Title: Mus musculus Pdgfrb Platelet-derived growth factor receptor beta

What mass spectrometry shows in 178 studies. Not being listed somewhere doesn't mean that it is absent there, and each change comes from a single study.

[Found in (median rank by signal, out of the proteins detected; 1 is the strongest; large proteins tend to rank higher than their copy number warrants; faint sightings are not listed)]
  circle of Willis [rank 160 of 4000 (1 study)]
  left atrium [rank 280 of 5500 (1 study)]
  lymph node fibroblastic reticular cells [rank 200 of 2800 (1 study)]
  right atrium [rank 310 of 5500 (1 study)]
  Hoxb8 progenitor cells [rank 320 of 4800 (1 study)]
  mesangial cells [rank 280 of 3500 (1 study)]
  fibroblasts [rank 450 of 7900 (1 study)]
  pulmonary artery smooth muscle cells [rank 320 of 2200 (1 study)]
  superior mesenteric artery [rank 390 of 2400 (1 study)]
  primary myoblasts [rank 570 of 4100 (1 study)]
  Pfa1 embryonic fibroblasts [rank 420 of 1900 (1 study)]
  cortical cultures (Mus musculus with Human alphaherpesvirus 1) [rank 670 of 4100 (1 study)]
  MPC3 cells [rank 530 of 2500 (1 study)]
  lung tumor [rank 960 of 5500 (1 study)]
  cortical cultures [rank 850 of 4200 (1 study)]
  tenocytes [rank 1000 of 6200 (1 study)]
  ileum [rank 1000 of 6100 (1 study)]
  cortical astrocytes [rank 1200 of 6500 (1 study)]
  podocytes [rank 880 of 3500 (1 study)]
  kidney glomerulus [rank 1400 of 8800 (1 study)]
  aortic arch [rank 630 of 1700 (1 study)]
  thoracic aorta [rank 1400 of 7900 (1 study)]
  pericytes [rank 1200 of 5000 (1 study)]
  calvarial osteoblasts [rank 1200 of 4800 (1 study)]
  distal colon [rank 1400 of 6000 (1 study)]
  skin fibroblasts [rank 1300 of 5400 (1 study)]
  proximal colon [rank 1400 of 5900 (1 study)]
  glomerulus [rank 1300 of 5100 (4 studies, 720 to 1800)]
  glomeruli [rank 1800 of 9700 (1 study)]
  CLU177 cells [rank 1200 of 4100 (1 study)]
  LM3 cells [rank 1400 of 5800 (1 study)]
  NIH-3T3 cells [rank 1400 of 5300 (6 studies, 740 to 4700)]
  embryonic fibroblasts [rank 1600 of 6400 (19 studies, middle half 870 to 2000)]
  aorta [rank 1400 of 4400 (3 studies, 860 to 1400)]
  epididymal white adipose tissue [rank 1700 of 6200 (3 studies, 1300 to 3900)]
  glomerular endothelial cells [rank 1500 of 4000 (1 study)]
  astrocytes [rank 1700 of 5500 (1 study)]
  fetal liver HSPCs [rank 1500 of 3800 (1 study)]
  right ventricle [rank 1800 of 5000 (2 studies, 340 to 3200)]
  C2C12 cells [rank 2000 of 6100 (2 studies, 1800 to 2100)]
  embryo head [rank 2200 of 7400 (1 study)]
  TtT/GF cells [rank 1200 of 2000 (1 study)]
  diaphragm [rank 2200 of 6100 (1 study)]
  cerebral microvessels [rank 1300 of 2300 (1 study)]
  blood plasma [rank 1400 of 2400 (1 study)]
  C2C12 myotubes [rank 2100 of 5400 (2 studies, 1400 to 2900)]
  lung [rank 2400 of 6300 (13 studies, middle half 1900 to 3600)]
  aortic root [rank 1500 of 2400 (1 study)]
  quadriceps muscle [rank 2100 of 4700 (2 studies, 2000 to 2300)]
  sciatic nerve [rank 2700 of 6700 (4 studies, 2000 to 2800)]
  splenic red pulp macrophages [rank 2600 of 6400 (1 study)]
  heart left ventricle [rank 2500 of 5000 (3 studies, 290 to 3000)]
  head [rank 2700 of 5800 (1 study)]
  3T3-L1 adipocytes [rank 2000 of 3000 (1 study)]
  lung fibroblasts [rank 3100 of 7100 (1 study)]
  mammary xenograft tumor (Homo sapiens with Mus musculus) [rank 3400 of 8100 (1 study)]
  NCU10K cells [rank 2300 of 3600 (1 study)]
  kidney [rank 2800 of 5100 (11 studies, middle half 1800 to 4000)]
  ovary [rank 3200 of 6900 (2 studies, 2900 to 3500)]
  E0771 cells [rank 3000 of 6000 (1 study)]
  cardiomyocytes [rank 2900 of 5500 (1 study)]
  left ventricle [rank 2800 of 4900 (3 studies, 370 to 3300)]
  B16 cells [rank 3000 of 5600 (1 study)]
  cerebral cortex [rank 3700 of 8600 (1 study)]
  hippocampus [rank 2800 of 5000 (6 studies, 110 to 5300)]
  ML-1 cells [rank 3400 of 7000 (1 study)]
  CD8+ T cells [rank 3800 of 7700 (1 study)]
  liver [rank 3500 of 6100 (10 studies, middle half 1600 to 5100)]
  visceral adipose tissue [rank 4400 of 8700 (1 study)]
  jejunum [rank 4100 of 7600 (2 studies, 3700 to 4600)]
  LLC cells [rank 3500 of 5500 (1 study)]
  brain endothelial cells [rank 3800 of 6400 (2 studies, 3100 to 4500)]
  subcutaneous adipose tissue [rank 4500 of 8700 (1 study)]
  cardiac outflow tract [rank 3800 of 6200 (1 study)]
  subcutaneous white adipose tissue [rank 3800 of 6100 (3 studies, 570 to 4200)]
  spleen [rank 4200 of 7500 (9 studies, middle half 3400 to 4800)]
  brain [rank 4100 of 6900 (5 studies, 1800 to 5400)]
  brown adipose tissue [rank 4200 of 7000 (2 studies, 3600 to 4700)]
  striatum [rank 4700 of 8800 (1 study)]
  NSC-34 cells [rank 4000 of 6300 (1 study)]
  N9 microglia [rank 4100 of 6300 (1 study)]
  somites [rank 4500 of 7500 (1 study)]
  paw skin [rank 4400 of 6900 (2 studies, 4300 to 4400)]
  bone marrow-derived macrophages [rank 4400 of 7000 (2 studies, 3500 to 5300)]
  anterior presomitic mesoderm [rank 4800 of 7800 (1 study)]
  colon [rank 5000 of 8200 (4 studies, 1300 to 7000)]
  kidney tubules [rank 4500 of 6600 (1 study)]
  spinal cord stem cell cultures [rank 5100 of 7700 (1 study)]
  dorsal root ganglion [rank 5200 of 7900 (3 studies, 3100 to 5200)]
  posterior presomitic mesoderm [rank 5400 of 7800 (1 study)]
  gonadal white adipocytes [rank 5300 of 7600 (1 study)]
  blood progenitor cells [rank 5600 of 8300 (1 study)]
  intestine [rank 5600 of 8000 (1 study)]

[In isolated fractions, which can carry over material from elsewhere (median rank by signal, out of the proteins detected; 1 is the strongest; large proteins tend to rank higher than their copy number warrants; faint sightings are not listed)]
  primary myoblasts, cytoplasm [rank 280 of 3800 (1 study)]
  Melan-A cells, extracellular vesicles [rank 170 of 830 (1 study)]
  MC3T3-E1 cells, matrix vesicles [rank 400 of 1600 (1 study)]
  embryonic fibroblasts, membranes [rank 720 of 3700 (1 study)]
  neocortex, 80S ribosomes [rank 580 of 2200 (1 study)]
  E0771 LM2 cells, plasma membrane [rank 780 of 3300 (1 study)]
  lung, extracellular vesicles [rank 720 of 2600 (1 study)]
  C2C12 cells, cytoplasm [rank 1600 of 6900 (1 study)]
  brain microvessels, microvascular fragments [rank 2200 of 9100 (1 study)]
  lung, nuclear extract [rank 2100 of 7400 (1 study)]

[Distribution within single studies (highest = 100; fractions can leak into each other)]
  mesangial cells 100, podocytes 30, glomerular endothelial cells 17
  sciatic nerve 100, paw skin 43, dorsal root ganglion 33, dorsal spinal cord 32

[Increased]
  trametinib plus nintedanib (3 days) vs untreated, in secreted proteins in concentrated culture supernatant of mouse 9091 pancreatic cancer cells: 9.8x (n=3)
  trametinib plus nintedanib (7 days) vs untreated, in secreted proteins in concentrated culture supernatant of mouse 9091 pancreatic cancer cells: 8.4x (n=3)
  4 weeks vs 1 week of age, in brain of C57BL/6J mice: 1.6x (n=9)
  Zbed6 knockout vs wild type, in C2C12 mouse myoblast cells: 1.6x
  Igf2 GGCT motif deletion vs wild type, in C2C12 mouse myoblast cell lysates: 2.4x
  DSS colitis day 10 vs healthy, in decellularized extracellular matrix of colon from mice: 1.9x (n=5)
  4 weeks high-fat diet then 4 weeks chow vs 8 weeks regular chow, in epididymal visceral white adipose tissue of mice: 3x (n=5)
  50 nM rapamycin (40 h) vs DMSO in Ctu1 knockout cells, in mouse EPP2 pancreatic cancer cells with doxycycline-induced Cas9: 1.5x (n=5)
  50 nM rapamycin (40 h) vs DMSO in Elp3 knockout cells, in mouse EPP2 pancreatic cancer cells with doxycycline-induced Cas9: 1.8x (n=5)
  sepsis-associated acute kidney injury vs sepsis without kidney injury, both 24 h after LPS, in kidney of adult male C57BL/6 mice: 1.6x (n=6)
  ischemia-reperfusion injury vs sham, both on control diet, in kidney of male mice: 1.7x (n=3)
  Pkd1nl/nl vs wild type, in extracted fraction of kidneys from mice: 5.3x (n=4)
  liver-specific Uox knockout vs control, in kidney of mice with hepatocyte-specific Uox deletion and control mice: 1.6x (n=6)
  4 weeks vs 1 week of age, in liver of C57BL/6J mice: 2.1x (n=10)
  bleomycin vs saline, in Vcan heterozygous mice, in lung tissue of mice: 2.5x (n=3)

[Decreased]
  Compound 27 Elovl1 inhibitor (7 days) vs vehicle, in membrane fraction of bone marrow cells from INR leukemic mice co-cultured with bone marrow endothelial cells: 1.5x (n=3)
  sorafenib vs DMSO, in C2C12 mouse myotubes: 3.4x (n=3)
  wild-type C. rodentium-attached cells (6 dpi) vs uninfected, in EpCAM+ colonic epithelial cells sorted from distal colon of C57BL/6 mice: 2.4x (n=3)
  CRM12 C. rodentium-attached cells (6 dpi) vs uninfected, in EpCAM+ colonic epithelial cells sorted from distal colon of C57BL/6 mice: 2.2x (n=3)
  C. rodentium-attached vs non-attached cells, wild-type infection at 6 dpi, in EpCAM+ colonic epithelial cells sorted from distal colon of C57BL/6 mice: 1.8x (n=3)
  day 3 vs day 0 of reprogramming, wild-type, in mouse embryonic fibroblasts and early iPSC colonies during reprogramming with Yamanaka factors: 1.9x (n=3)
  day 3 vs day 0 of reprogramming, CYLD-deficient, in mouse embryonic fibroblasts and early iPSC colonies during reprogramming with Yamanaka factors: 2.2x (n=3)
  Lonp1 siRNA knockdown (48 h) vs non-targeting siRNA, in immortalized mouse embryonic fibroblasts: quantified only in control (n=3)
  Clpp knockout plus Lonp1 knockdown vs control, in immortalized mouse embryonic fibroblasts: quantified only in control (n=3)
  heterozygous Chchd10 mutant knock-in vs wild type, in heart tissue of mice: 2.2x (n=4)
  day 4 neutrophils vs day 0 progenitors, control cells, in neutrophils differentiated from mouse Hoxb8 cells for 4 days vs mouse Hoxb8 cell-derived progenitors, before differentiation: quantified only in d0 control (n=3)
  unilateral ureteral obstruction vs sham operation, in kidney of adult mice: 2.8x (n=5)
  4 weeks vs 1 week of age, in kidney of C57BL/6J mice: 1.7x (n=10)
  day 21 vs day 7 of osteogenic differentiation, in matrix vesicles isolated from extracellular matrix of MC3T3-E1 mouse osteoblast cultures: 1.8x (n=3)
  Ndufs4 knockout vs non-targeting control, in allograft tumors of mouse melanoma cells grown in C57BL/6 mice: 1.5x (n=4)
  cycloheximide vs control, in mouse NIH/3T3 fibroblasts: quantified only in Control (n=4)

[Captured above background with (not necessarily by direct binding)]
  HA-IKZF1 wild-type pull-down vs control cells pull-down, in anti-HA pull-downs from mouse B3 pre-B cells: quantified only in IKZF1 wild type (n=3)
  Twinkle-K320E-APEX2 vs empty vector, in APEX2 proximity-labelling streptavidin pull-downs from mouse C2C12 myoblasts: quantified only in K320E-APEX2 (n=3)
  PDGF-B ligand pull-down vs Tris control, in streptavidin pull-downs of glycan-crosslinked ligand-receptor complexes from mouse NIH 3T3 cells: 4100x (n=3)

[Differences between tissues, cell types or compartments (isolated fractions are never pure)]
  brain capillary fraction vs whole brain lysate, in Mus musculus: 21x higher (n=4)
  kidney vs brain, in Mus musculus: 1.4x higher (n=2)
  lung vs liver, ZT7, in Mus musculus nuclear extract: 11x higher (n=3)
  mesangial cells vs endothelial cells, in Mus musculus: 6x higher (n=5)
  somites vs anterior PSM, in Mus musculus: 16x higher (n=3)

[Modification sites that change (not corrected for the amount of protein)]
  S996 phosphorylation (P05622): day 3 vs day 1 after plating, Erk1 R84H, in mouse NIH3T3 cell clones stably expressing human Erk1: 2.6x lower (n=3)
  S996 phosphorylation (P05622): BVD-523 vs no inhibitor, Erk1 R84S, day 3, in mouse NIH3T3 cell clones stably expressing human Erk1: 5.9x lower (n=3)